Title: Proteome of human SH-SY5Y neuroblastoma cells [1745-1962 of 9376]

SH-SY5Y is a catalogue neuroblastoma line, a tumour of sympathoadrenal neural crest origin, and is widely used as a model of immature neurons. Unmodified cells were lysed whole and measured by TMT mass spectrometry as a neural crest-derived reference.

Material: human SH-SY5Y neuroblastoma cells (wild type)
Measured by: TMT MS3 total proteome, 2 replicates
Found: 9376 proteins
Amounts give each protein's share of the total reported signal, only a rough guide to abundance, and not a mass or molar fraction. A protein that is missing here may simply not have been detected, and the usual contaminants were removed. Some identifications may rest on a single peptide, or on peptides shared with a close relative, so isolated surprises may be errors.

{"Rank": 1745, "Symbol": "GAA", "Name": "Lysosomal alpha-glucosidase", "Amount (%)": 0.017}
{"Rank": 1746, "Symbol": "SETD3", "Name": "Actin-histidine N-methyltransferase", "Amount (%)": 0.017}
{"Rank": 1747, "Symbol": "QDPR", "Name": "Dihydropteridine reductase", "Amount (%)": 0.017}
{"Rank": 1748, "Symbol": "WASL", "Name": "Actin nucleation-promoting factor WASL", "Amount (%)": 0.017}
{"Rank": 1749, "Symbol": "GPX7", "Name": "Glutathione peroxidase 7", "Amount (%)": 0.017}
{"Rank": 1750, "Symbol": "ISY1", "Name": "Pre-mRNA-splicing factor ISY1 homolog", "Amount (%)": 0.017}
{"Rank": 1751, "Symbol": "PARN", "Name": "Poly(A)-specific ribonuclease PARN", "Amount (%)": 0.017}
{"Rank": 1752, "Symbol": "GLDC", "Name": "Glycine dehydrogenase (decarboxylating), mitochondrial", "Amount (%)": 0.017}
{"Rank": 1753, "Symbol": "ZC3H11A", "Name": "Zinc finger CCCH domain-containing protein 11A", "Amount (%)": 0.017}
{"Rank": 1754, "Symbol": "C11orf96", "Name": "Uncharacterized protein C11orf96", "Amount (%)": 0.017}
{"Rank": 1755, "Symbol": "PSMD7", "Name": "26S proteasome non-ATPase regulatory subunit 7", "Amount (%)": 0.017}
{"Rank": 1756, "Symbol": "CEP44", "Name": "Centrosomal protein of 44 kDa", "Amount (%)": 0.017}
{"Rank": 1757, "Symbol": "MLLT11", "Name": "Protein AF1q", "Amount (%)": 0.017}
{"Rank": 1758, "Symbol": "SLC25A22", "Name": "Mitochondrial glutamate carrier 1", "Amount (%)": 0.017}
{"Rank": 1759, "Symbol": "WASHC5", "Name": "WASH complex subunit 5", "Amount (%)": 0.017}
{"Rank": 1760, "Symbol": "SCAMP1", "Name": "Secretory carrier-associated membrane protein 1", "Amount (%)": 0.017}
{"Rank": 1761, "Symbol": "RAD23B", "Name": "UV excision repair protein RAD23 homolog B", "Amount (%)": 0.017}
{"Rank": 1762, "Symbol": "ALDH1L2", "Name": "Mitochondrial 10-formyltetrahydrofolate dehydrogenase", "Amount (%)": 0.017}
{"Rank": 1763, "Symbol": "GLO1", "Name": "Lactoylglutathione lyase", "Amount (%)": 0.017}
{"Rank": 1764, "Symbol": "RAB8B", "Name": "Ras-related protein Rab-8B", "Amount (%)": 0.017}
{"Rank": 1765, "Symbol": "SMARCB1", "Name": "SWI/SNF-related matrix-associated actin-dependent regulator of chromatin subfamily B member 1", "Amount (%)": 0.017}
{"Rank": 1766, "Symbol": "ZNF830", "Name": "Zinc finger protein 830", "Amount (%)": 0.017}
{"Rank": 1767, "Symbol": "CDKN2AIP", "Name": "CDKN2A-interacting protein", "Amount (%)": 0.017}
{"Rank": 1768, "Symbol": "CLTB", "Name": "Clathrin light chain B", "Amount (%)": 0.017}
{"Rank": 1769, "Symbol": "SEC22B", "Name": "Vesicle-trafficking protein SEC22b", "Amount (%)": 0.017}
{"Rank": 1770, "Symbol": "SNRPB2", "Name": "U2 small nuclear ribonucleoprotein B''", "Amount (%)": 0.017}
{"Rank": 1771, "Symbol": "RABGGTA", "Name": "Geranylgeranyl transferase type-2 subunit alpha", "Amount (%)": 0.017}
{"Rank": 1772, "Symbol": "PFDN4", "Name": "Prefoldin subunit 4", "Amount (%)": 0.017}
{"Rank": 1773, "Symbol": "DDAH1", "Name": "N(G),N(G)-dimethylarginine dimethylaminohydrolase 1", "Amount (%)": 0.017}
{"Rank": 1774, "Symbol": "STRN", "Name": "Striatin", "Amount (%)": 0.017}
{"Rank": 1775, "Symbol": "UBE4A", "Name": "Ubiquitin conjugation factor E4 A", "Amount (%)": 0.017}
{"Rank": 1776, "Symbol": "ELOC", "Name": "Elongin-C", "Amount (%)": 0.017}
{"Rank": 1777, "Symbol": "PPP2R1B", "Name": "Serine/threonine-protein phosphatase 2A 65 kDa regulatory subunit A beta isoform", "Amount (%)": 0.017}
{"Rank": 1778, "Symbol": "OGT", "Name": "UDP-N-acetylglucosamine--peptide N-acetylglucosaminyltransferase 110 kDa subunit", "Amount (%)": 0.017}
{"Rank": 1779, "Symbol": "FAM91A1", "Name": "Protein FAM91A1", "Amount (%)": 0.017}
{"Rank": 1780, "Symbol": "RMDN1", "Name": "Regulator of microtubule dynamics protein 1", "Amount (%)": 0.017}
{"Rank": 1781, "Symbol": "TCEAL4", "Name": "Transcription elongation factor A protein-like 4", "Amount (%)": 0.017}
{"Rank": 1782, "Symbol": "EXOSC9", "Name": "Exosome complex component RRP45", "Amount (%)": 0.017}
{"Rank": 1783, "Symbol": "GAK", "Name": "Cyclin-G-associated kinase", "Amount (%)": 0.017}
{"Rank": 1784, "Symbol": "CAPN1", "Name": "Calpain-1 catalytic subunit", "Amount (%)": 0.017}
{"Rank": 1785, "Symbol": "RPRD2", "Name": "Regulation of nuclear pre-mRNA domain-containing protein 2", "Amount (%)": 0.017}
{"Rank": 1786, "Symbol": "MAP1S", "Name": "Microtubule-associated protein 1S", "Amount (%)": 0.017}
{"Rank": 1787, "Symbol": "SRPK1", "Name": "SRSF protein kinase 1", "Amount (%)": 0.017}
{"Rank": 1788, "Symbol": "PGLS", "Name": "6-phosphogluconolactonase", "Amount (%)": 0.017}
{"Rank": 1789, "Symbol": "CHML", "Name": "Rab proteins geranylgeranyltransferase component A 2", "Amount (%)": 0.017}
{"Rank": 1790, "Symbol": "TRMT5", "Name": "tRNA (guanine(37)-N(1))-methyltransferase", "Amount (%)": 0.017}
{"Rank": 1791, "Symbol": "MLH1", "Name": "DNA mismatch repair protein Mlh1", "Amount (%)": 0.017}
{"Rank": 1792, "Symbol": "CWC22", "Name": "Pre-mRNA-splicing factor CWC22 homolog", "Amount (%)": 0.017}
{"Rank": 1793, "Symbol": "NHLRC2", "Name": "NHL repeat-containing protein 2", "Amount (%)": 0.017}
{"Rank": 1794, "Symbol": "GFPT1", "Name": "Glutamine--fructose-6-phosphate aminotransferase [isomerizing] 1", "Amount (%)": 0.017}
{"Rank": 1795, "Symbol": "NBAS", "Name": "NBAS subunit of NRZ tethering complex", "Amount (%)": 0.017}
{"Rank": 1796, "Symbol": "ACTR1A", "Name": "Alpha-centractin", "Amount (%)": 0.017}
{"Rank": 1797, "Symbol": "GRSF1", "Name": "G-rich sequence factor 1", "Amount (%)": 0.017}
{"Rank": 1798, "Symbol": "BABAM1", "Name": "BRISC and BRCA1-A complex member 1", "Amount (%)": 0.017}
{"Rank": 1799, "Symbol": "CHMP2A", "Name": "Charged multivesicular body protein 2a", "Amount (%)": 0.017}
{"Rank": 1800, "Symbol": "SNRPB", "Name": "Small nuclear ribonucleoprotein-associated proteins B and B'", "Amount (%)": 0.017}
{"Rank": 1801, "Symbol": "PRKAR2A", "Name": "cAMP-dependent protein kinase type II-alpha regulatory subunit", "Amount (%)": 0.017}
{"Rank": 1802, "Symbol": "SMNDC1", "Name": "Survival of motor neuron-related-splicing factor 30", "Amount (%)": 0.017}
{"Rank": 1803, "Symbol": "DHPS", "Name": "Deoxyhypusine synthase", "Amount (%)": 0.017}
{"Rank": 1804, "Symbol": "ATP1B1", "Name": "Sodium/potassium-transporting ATPase subunit beta-1", "Amount (%)": 0.017}
{"Rank": 1805, "Symbol": "ZMYM3", "Name": "Zinc finger MYM-type protein 3", "Amount (%)": 0.017}
{"Rank": 1806, "Symbol": "TTC28", "Name": "Tetratricopeptide repeat protein 28", "Amount (%)": 0.017}
{"Rank": 1807, "Symbol": "PNISR", "Name": "Arginine/serine-rich protein PNISR", "Amount (%)": 0.017}
{"Rank": 1808, "Symbol": "RALA", "Name": "Ras-related protein Ral-A", "Amount (%)": 0.017}
{"Rank": 1809, "Symbol": "LAS1L", "Name": "Ribosomal biogenesis protein LAS1L", "Amount (%)": 0.017}
{"Rank": 1810, "Symbol": "XPOT", "Name": "Exportin-T", "Amount (%)": 0.017}
{"Rank": 1811, "Symbol": "PTBP1", "Name": "Polypyrimidine tract-binding protein 1", "Amount (%)": 0.017}
{"Rank": 1812, "Symbol": "GATAD2B", "Name": "Transcriptional repressor p66-beta", "Amount (%)": 0.016}
{"Rank": 1813, "Symbol": "DIABLO", "Name": "Diablo IAP-binding mitochondrial protein", "Amount (%)": 0.016}
{"Rank": 1814, "Symbol": "RNPS1", "Name": "RNA-binding protein with serine-rich domain 1", "Amount (%)": 0.016}
{"Rank": 1815, "Symbol": "TSTD1", "Name": "Thiosulfate:glutathione sulfurtransferase", "Amount (%)": 0.016}
{"Rank": 1816, "Symbol": "DDX39A", "Name": "ATP-dependent RNA helicase DDX39A", "Amount (%)": 0.016}
{"Rank": 1817, "Symbol": "SDF4", "Name": "45 kDa calcium-binding protein", "Amount (%)": 0.016}
{"Rank": 1818, "Symbol": "NCDN", "Name": "Neurochondrin", "Amount (%)": 0.016}
{"Rank": 1819, "Symbol": "FDXR", "Name": "NADPH:adrenodoxin oxidoreductase, mitochondrial", "Amount (%)": 0.016}
{"Rank": 1820, "Symbol": "HLTF", "Name": "Helicase-like transcription factor", "Amount (%)": 0.016}
{"Rank": 1821, "Symbol": "JPT1", "Name": "Jupiter microtubule associated homolog 1", "Amount (%)": 0.016}
{"Rank": 1822, "Symbol": "GNG8", "Name": "Guanine nucleotide-binding protein G(I)/G(S)/G(O) subunit gamma-8", "Amount (%)": 0.016}
{"Rank": 1823, "Symbol": "PCOLCE", "Name": "Procollagen C-endopeptidase enhancer 1", "Amount (%)": 0.016}
{"Rank": 1824, "Symbol": "RUFY1", "Name": "RUN and FYVE domain-containing protein 1", "Amount (%)": 0.016}
{"Rank": 1825, "Symbol": "SEC61A1", "Name": "Protein transport protein Sec61 subunit alpha isoform 1", "Amount (%)": 0.016}
{"Rank": 1826, "Symbol": "DNAJC19", "Name": "Mitochondrial import inner membrane translocase subunit TIM14", "Amount (%)": 0.016}
{"Rank": 1827, "Symbol": "ATG3", "Name": "Ubiquitin-like-conjugating enzyme ATG3", "Amount (%)": 0.016}
{"Rank": 1828, "Symbol": "RELA", "Name": "Transcription factor p65", "Amount (%)": 0.016}
{"Rank": 1829, "Symbol": "NENF", "Name": "Neudesin", "Amount (%)": 0.016}
{"Rank": 1830, "Symbol": "UQCRC1", "Name": "Cytochrome b-c1 complex subunit 1, mitochondrial", "Amount (%)": 0.016}
{"Rank": 1831, "Symbol": "TUBG1", "Name": "Tubulin gamma-1 chain", "Amount (%)": 0.016}
{"Rank": 1832, "Symbol": "TXN", "Name": "Thioredoxin", "Amount (%)": 0.016}
{"Rank": 1833, "Symbol": "DIP2B", "Name": "Disco-interacting protein 2 homolog B", "Amount (%)": 0.016}
{"Rank": 1834, "Symbol": "EIF6", "Name": "Eukaryotic translation initiation factor 6", "Amount (%)": 0.016}
{"Rank": 1835, "Symbol": "SCAF8", "Name": "SR-related and CTD-associated factor 8", "Amount (%)": 0.016}
{"Rank": 1836, "Symbol": "EPB41L1", "Name": "Band 4.1-like protein 1", "Amount (%)": 0.016}
{"Rank": 1837, "Symbol": "NDUFS2", "Name": "NADH dehydrogenase [ubiquinone] iron-sulfur protein 2, mitochondrial", "Amount (%)": 0.016}
{"Rank": 1838, "Symbol": "CRYZL1", "Name": "Quinone oxidoreductase-like protein 1", "Amount (%)": 0.016}
{"Rank": 1839, "Symbol": "RPS14", "Name": "Small ribosomal subunit protein uS11", "Amount (%)": 0.016}
{"Rank": 1840, "Symbol": "GFUS", "Name": "GDP-L-fucose synthase", "Amount (%)": 0.016}
{"Rank": 1841, "Symbol": "ACSL3", "Name": "Fatty acid CoA ligase Acsl3", "Amount (%)": 0.016}
{"Rank": 1842, "Symbol": "CPSF1", "Name": "Cleavage and polyadenylation specificity factor subunit 1", "Amount (%)": 0.016}
{"Rank": 1843, "Symbol": "METTL13", "Name": "eEF1A lysine and N-terminal methyltransferase", "Amount (%)": 0.016}
{"Rank": 1844, "Symbol": "MRPS5", "Name": "Small ribosomal subunit protein uS5m", "Amount (%)": 0.016}
{"Rank": 1845, "Symbol": "LCMT1", "Name": "Leucine carboxyl methyltransferase 1", "Amount (%)": 0.016}
{"Rank": 1846, "Symbol": "PSME2", "Name": "Proteasome activator complex subunit 2", "Amount (%)": 0.016}
{"Rank": 1847, "Symbol": "CHMP7", "Name": "Charged multivesicular body protein 7", "Amount (%)": 0.016}
{"Rank": 1848, "Symbol": "AIMP1", "Name": "Aminoacyl tRNA synthase complex-interacting multifunctional protein 1", "Amount (%)": 0.016}
{"Rank": 1849, "Symbol": "RRP15", "Name": "RRP15-like protein", "Amount (%)": 0.016}
{"Rank": 1850, "Symbol": "ME1", "Name": "NADP-dependent malic enzyme", "Amount (%)": 0.016}
{"Rank": 1851, "Symbol": "MBD1", "Name": "Methyl-CpG-binding domain protein 1", "Amount (%)": 0.016}
{"Rank": 1852, "Symbol": "IRGQ", "Name": "Immunity-related GTPase family Q protein", "Amount (%)": 0.016}
{"Rank": 1853, "Symbol": "PAK3", "Name": "Serine/threonine-protein kinase PAK 3", "Amount (%)": 0.016}
{"Rank": 1854, "Symbol": "FHL1", "Name": "Four and a half LIM domains protein 1", "Amount (%)": 0.016}
{"Rank": 1855, "Symbol": "CSNK2A1", "Name": "Casein kinase II subunit alpha", "Amount (%)": 0.016}
{"Rank": 1856, "Symbol": "PSPH", "Name": "Phosphoserine phosphatase", "Amount (%)": 0.016}
{"Rank": 1857, "Symbol": "ARHGAP17", "Name": "Rho GTPase-activating protein 17", "Amount (%)": 0.016}
{"Rank": 1858, "Symbol": "HMOX2", "Name": "Heme oxygenase 2", "Amount (%)": 0.016}
{"Rank": 1859, "Symbol": "PGAM5", "Name": "Serine/threonine-protein phosphatase PGAM5, mitochondrial", "Amount (%)": 0.016}
{"Rank": 1860, "Symbol": "PHF14", "Name": "PHD finger protein 14", "Amount (%)": 0.016}
{"Rank": 1861, "Symbol": "SYNE1", "Name": "Nesprin-1", "Amount (%)": 0.016}
{"Rank": 1862, "Symbol": "CGGBP1", "Name": "CGG triplet repeat-binding protein 1", "Amount (%)": 0.016}
{"Rank": 1863, "Symbol": "FN3KRP", "Name": "Ketosamine-3-kinase", "Amount (%)": 0.016}
{"Rank": 1864, "Symbol": "TPPP3", "Name": "Tubulin polymerization-promoting protein family member 3", "Amount (%)": 0.016}
{"Rank": 1865, "Symbol": "GOLGA4", "Name": "Golgin subfamily A member 4", "Amount (%)": 0.016}
{"Rank": 1866, "Symbol": "PPP2R2A", "Name": "Serine/threonine-protein phosphatase 2A 55 kDa regulatory subunit B alpha isoform", "Amount (%)": 0.016}
{"Rank": 1867, "Symbol": "EMC1", "Name": "ER membrane protein complex subunit 1", "Amount (%)": 0.016}
{"Rank": 1868, "Symbol": "SARS2", "Name": "Serine--tRNA ligase, mitochondrial", "Amount (%)": 0.016}
{"Rank": 1869, "Symbol": "MRPS35", "Name": "Small ribosomal subunit protein mS35", "Amount (%)": 0.016}
{"Rank": 1870, "Symbol": "MOV10", "Name": "Helicase MOV-10", "Amount (%)": 0.016}
{"Rank": 1871, "Symbol": "ARMC10", "Name": "Armadillo repeat-containing protein 10", "Amount (%)": 0.016}
{"Rank": 1872, "Symbol": "FAF2", "Name": "FAS-associated factor 2", "Amount (%)": 0.016}
{"Rank": 1873, "Symbol": "DDX20", "Name": "Probable ATP-dependent RNA helicase DDX20", "Amount (%)": 0.016}
{"Rank": 1874, "Symbol": "ESYT2", "Name": "Extended synaptotagmin-2", "Amount (%)": 0.016}
{"Rank": 1875, "Symbol": "RHEB", "Name": "GTP-binding protein Rheb", "Amount (%)": 0.016}
{"Rank": 1876, "Symbol": "AAMP", "Name": "Angio-associated migratory cell protein", "Amount (%)": 0.016}
{"Rank": 1877, "Symbol": "MSI2", "Name": "RNA-binding protein Musashi homolog 2", "Amount (%)": 0.016}
{"Rank": 1878, "Symbol": "MRPL2", "Name": "Large ribosomal subunit protein uL2m", "Amount (%)": 0.016}
{"Rank": 1879, "Symbol": "RNASEH2A", "Name": "Ribonuclease H2 subunit A", "Amount (%)": 0.016}
{"Rank": 1880, "Symbol": "RRM1", "Name": "Ribonucleoside-diphosphate reductase large subunit", "Amount (%)": 0.016}
{"Rank": 1881, "Symbol": "ADD3", "Name": "Gamma-adducin", "Amount (%)": 0.016}
{"Rank": 1882, "Symbol": "AP3M1", "Name": "AP-3 complex subunit mu-1", "Amount (%)": 0.016}
{"Rank": 1883, "Symbol": "ACAD9", "Name": "Complex I assembly factor ACAD9, mitochondrial", "Amount (%)": 0.016}
{"Rank": 1884, "Symbol": "TOMM40", "Name": "Mitochondrial import receptor subunit TOM40 homolog", "Amount (%)": 0.016}
{"Rank": 1885, "Symbol": "ZNF326", "Name": "DBIRD complex subunit ZNF326", "Amount (%)": 0.016}
{"Rank": 1886, "Symbol": "PPWD1", "Name": "Peptidylprolyl isomerase domain and WD repeat-containing protein 1", "Amount (%)": 0.016}
{"Rank": 1887, "Symbol": "DCXR", "Name": "L-xylulose reductase", "Amount (%)": 0.016}
{"Rank": 1888, "Symbol": "GLS", "Name": "Glutaminase kidney isoform, mitochondrial", "Amount (%)": 0.016}
{"Rank": 1889, "Symbol": "EXOSC3", "Name": "Exosome complex component RRP40", "Amount (%)": 0.016}
{"Rank": 1890, "Symbol": "MRPL24", "Name": "Large ribosomal subunit protein uL24m", "Amount (%)": 0.016}
{"Rank": 1891, "Symbol": "GNPAT", "Name": "Dihydroxyacetone phosphate acyltransferase", "Amount (%)": 0.016}
{"Rank": 1892, "Symbol": "DHX16", "Name": "Pre-mRNA-splicing factor ATP-dependent RNA helicase DHX16", "Amount (%)": 0.016}
{"Rank": 1893, "Symbol": "ADRM1", "Name": "Proteasomal ubiquitin receptor ADRM1", "Amount (%)": 0.016}
{"Rank": 1894, "Symbol": "PURB", "Name": "Transcriptional regulator protein Pur-beta", "Amount (%)": 0.016}
{"Rank": 1895, "Symbol": "TOMM5", "Name": "Mitochondrial import receptor subunit TOM5 homolog", "Amount (%)": 0.016}
{"Rank": 1896, "Symbol": "GTF2F1", "Name": "General transcription factor IIF subunit 1", "Amount (%)": 0.016}
{"Rank": 1897, "Symbol": "KPNA2", "Name": "Importin subunit alpha-1", "Amount (%)": 0.016}
{"Rank": 1898, "Symbol": "ANKFY1", "Name": "Rabankyrin-5", "Amount (%)": 0.016}
{"Rank": 1899, "Symbol": "VPS45", "Name": "Vacuolar protein sorting-associated protein 45", "Amount (%)": 0.016}
{"Rank": 1900, "Symbol": "BOP1", "Name": "Ribosome biogenesis protein BOP1", "Amount (%)": 0.016}
{"Rank": 1901, "Symbol": "SRBD1", "Name": "S1 RNA-binding domain-containing protein 1", "Amount (%)": 0.016}
{"Rank": 1902, "Symbol": "POLA1", "Name": "DNA polymerase alpha catalytic subunit", "Amount (%)": 0.016}
{"Rank": 1903, "Symbol": "TMEM33", "Name": "Transmembrane protein 33", "Amount (%)": 0.016}
{"Rank": 1904, "Symbol": "SUMO1", "Name": "Small ubiquitin-related modifier 1", "Amount (%)": 0.016}
{"Rank": 1905, "Symbol": "RBM22", "Name": "Pre-mRNA-splicing factor RBM22", "Amount (%)": 0.016}
{"Rank": 1906, "Symbol": "FAF1", "Name": "FAS-associated factor 1", "Amount (%)": 0.016}
{"Rank": 1907, "Symbol": "DDT", "Name": "D-dopachrome decarboxylase", "Amount (%)": 0.016}
{"Rank": 1908, "Symbol": "FKBP9", "Name": "Peptidyl-prolyl cis-trans isomerase FKBP9", "Amount (%)": 0.016}
{"Rank": 1909, "Symbol": "OGFR", "Name": "Opioid growth factor receptor", "Amount (%)": 0.016}
{"Rank": 1910, "Symbol": "VPS18", "Name": "Vacuolar protein sorting-associated protein 18 homolog", "Amount (%)": 0.016}
{"Rank": 1911, "Symbol": "TLE4", "Name": "Transducin-like enhancer protein 4", "Amount (%)": 0.016}
{"Rank": 1912, "Symbol": "CSNK2B", "Name": "Casein kinase II subunit beta", "Amount (%)": 0.016}
{"Rank": 1913, "Symbol": "DNAH17", "Name": "Dynein axonemal heavy chain 17", "Amount (%)": 0.016}
{"Rank": 1914, "Symbol": "AP2A2", "Name": "AP-2 complex subunit alpha-2", "Amount (%)": 0.016}
{"Rank": 1915, "Symbol": "SRSF5", "Name": "Serine/arginine-rich splicing factor 5", "Amount (%)": 0.016}
{"Rank": 1916, "Symbol": "UQCRFS1", "Name": "Cytochrome b-c1 complex subunit Rieske, mitochondrial", "Amount (%)": 0.016}
{"Rank": 1917, "Symbol": "SUCLG2", "Name": "Succinate--CoA ligase [GDP-forming] subunit beta, mitochondrial", "Amount (%)": 0.016}
{"Rank": 1918, "Symbol": "GTF3C3", "Name": "General transcription factor 3C polypeptide 3", "Amount (%)": 0.016}
{"Rank": 1919, "Symbol": "TMOD2", "Name": "Tropomodulin-2", "Amount (%)": 0.016}
{"Rank": 1920, "Symbol": "ATP5PB", "Name": "ATP synthase peripheral stalk subunit b, mitochondrial", "Amount (%)": 0.016}
{"Rank": 1921, "Symbol": "MRPL21", "Name": "Large ribosomal subunit protein bL21m", "Amount (%)": 0.016}
{"Rank": 1922, "Symbol": "AKT1", "Name": "RAC-alpha serine/threonine-protein kinase", "Amount (%)": 0.016}
{"Rank": 1923, "Symbol": "MRPL30", "Name": "Large ribosomal subunit protein uL30m", "Amount (%)": 0.016}
{"Rank": 1924, "Symbol": "CRKL", "Name": "Crk-like protein", "Amount (%)": 0.016}
{"Rank": 1925, "Symbol": "PCID2", "Name": "PCI domain-containing protein 2", "Amount (%)": 0.016}
{"Rank": 1926, "Symbol": "PLPBP", "Name": "Pyridoxal phosphate homeostasis protein", "Amount (%)": 0.016}
{"Rank": 1927, "Symbol": "GCDH", "Name": "Glutaryl-CoA dehydrogenase, mitochondrial", "Amount (%)": 0.016}
{"Rank": 1928, "Symbol": "DDOST", "Name": "Dolichyl-diphosphooligosaccharide--protein glycosyltransferase 48 kDa subunit", "Amount (%)": 0.016}
{"Rank": 1929, "Symbol": "ZNF280C", "Name": "Zinc finger protein 280C", "Amount (%)": 0.016}
{"Rank": 1930, "Symbol": "AAK1", "Name": "AP2-associated protein kinase 1", "Amount (%)": 0.016}
{"Rank": 1931, "Symbol": "PTK2", "Name": "Focal adhesion kinase 1", "Amount (%)": 0.016}
{"Rank": 1932, "Symbol": "CDC27", "Name": "Cell division cycle protein 27 homolog", "Amount (%)": 0.016}
{"Rank": 1933, "Symbol": "GDPD1", "Name": "Lysophospholipase D GDPD1", "Amount (%)": 0.016}
{"Rank": 1934, "Symbol": "PLBD2", "Name": "Putative phospholipase B-like 2", "Amount (%)": 0.016}
{"Rank": 1935, "Symbol": "CLIP1", "Name": "CAP-Gly domain-containing linker protein 1", "Amount (%)": 0.016}
{"Rank": 1936, "Symbol": "NDUFAF2", "Name": "NADH dehydrogenase [ubiquinone] 1 alpha subcomplex assembly factor 2", "Amount (%)": 0.016}
{"Rank": 1937, "Symbol": "NCBP3", "Name": "Nuclear cap-binding protein subunit 3", "Amount (%)": 0.015}
{"Rank": 1938, "Symbol": "EGLN1", "Name": "Egl nine homolog 1", "Amount (%)": 0.015}
{"Rank": 1939, "Symbol": "SDHB", "Name": "Succinate dehydrogenase [ubiquinone] iron-sulfur subunit, mitochondrial", "Amount (%)": 0.015}
{"Rank": 1940, "Symbol": "SUCLA2", "Name": "Succinate--CoA ligase [ADP-forming] subunit beta, mitochondrial", "Amount (%)": 0.015}
{"Rank": 1941, "Symbol": "EDC3", "Name": "Enhancer of mRNA-decapping protein 3", "Amount (%)": 0.015}
{"Rank": 1942, "Symbol": "PATJ", "Name": "InaD-like protein", "Amount (%)": 0.015}
{"Rank": 1943, "Symbol": "TECR", "Name": "Very-long-chain enoyl-CoA reductase", "Amount (%)": 0.015}
{"Rank": 1944, "Symbol": "BCKDHB", "Name": "2-oxoisovalerate dehydrogenase subunit beta, mitochondrial", "Amount (%)": 0.015}
{"Rank": 1945, "Symbol": "DPP9", "Name": "Dipeptidyl peptidase 9", "Amount (%)": 0.015}
{"Rank": 1946, "Symbol": "ASMTL", "Name": "Probable bifunctional dTTP/UTP pyrophosphatase/methyltransferase protein", "Amount (%)": 0.015}
{"Rank": 1947, "Symbol": "NUP85", "Name": "Nuclear pore complex protein Nup85", "Amount (%)": 0.015}
{"Rank": 1948, "Symbol": "VRK1", "Name": "Serine/threonine-protein kinase VRK1", "Amount (%)": 0.015}
{"Rank": 1949, "Symbol": "COPS6", "Name": "COP9 signalosome complex subunit 6", "Amount (%)": 0.015}
{"Rank": 1950, "Symbol": "MOGS", "Name": "Mannosyl-oligosaccharide glucosidase", "Amount (%)": 0.015}
{"Rank": 1951, "Symbol": "HPF1", "Name": "Histone PARylation factor 1", "Amount (%)": 0.015}
{"Rank": 1952, "Symbol": "BRIX1", "Name": "Ribosome biogenesis protein BRX1 homolog", "Amount (%)": 0.015}
{"Rank": 1953, "Symbol": "TTC1", "Name": "Tetratricopeptide repeat protein 1", "Amount (%)": 0.015}
{"Rank": 1954, "Symbol": "NSFL1C", "Name": "NSFL1 cofactor p47", "Amount (%)": 0.015}
{"Rank": 1955, "Symbol": "CORO1A", "Name": "Coronin-1A", "Amount (%)": 0.015}
{"Rank": 1956, "Symbol": "COX7C", "Name": "Cytochrome c oxidase subunit 7C, mitochondrial", "Amount (%)": 0.015}
{"Rank": 1957, "Symbol": "CZIB", "Name": "CXXC motif containing zinc binding protein", "Amount (%)": 0.015}
{"Rank": 1958, "Symbol": "PPIL1", "Name": "Peptidyl-prolyl cis-trans isomerase-like 1", "Amount (%)": 0.015}
{"Rank": 1959, "Symbol": "PHRF1", "Name": "PHD and RING finger domain-containing protein 1", "Amount (%)": 0.015}
{"Rank": 1960, "Symbol": "EXOSC8", "Name": "Exosome complex component RRP43", "Amount (%)": 0.015}
{"Rank": 1961, "Symbol": "CNP", "Name": "2',3'-cyclic-nucleotide 3'-phosphodiesterase", "Amount (%)": 0.015}
{"Rank": 1962, "Symbol": "ETFB", "Name": "Electron transfer flavoprotein subunit beta", "Amount (%)": 0.015}